ZFPM1 Zinc finger protein, FOG family member 1 in Sus scrofa [A0A287B0B6]

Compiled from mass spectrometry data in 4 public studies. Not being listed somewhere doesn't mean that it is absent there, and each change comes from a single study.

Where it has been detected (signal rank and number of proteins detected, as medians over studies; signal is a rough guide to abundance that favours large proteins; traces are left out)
  granulosa cells — #1200 of 3100 (1 study)
  duodenum — #1700 of 3500 (1 study)
  pancreas — #4300 of 6500 (2 studies, 4000 to 4600)